**Atp10d (Phospholipid-transporting ATPase VD), Mus musculus**

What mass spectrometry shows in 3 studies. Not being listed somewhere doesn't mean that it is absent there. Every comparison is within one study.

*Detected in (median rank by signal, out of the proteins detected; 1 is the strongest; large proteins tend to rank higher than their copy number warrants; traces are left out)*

cortical GFP-negative cells: rank 1500 of 4700 (1 study)
stomach: rank 3400 of 7100 (1 study)

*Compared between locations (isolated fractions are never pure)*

GFP-positive interneurons vs GFP-negative cells, both from sham mice — Mus musculus — 4.5× higher (n=6)
GFP-positive interneurons vs GFP-negative cells, both sham — Mus musculus — 2.3× higher (n=6)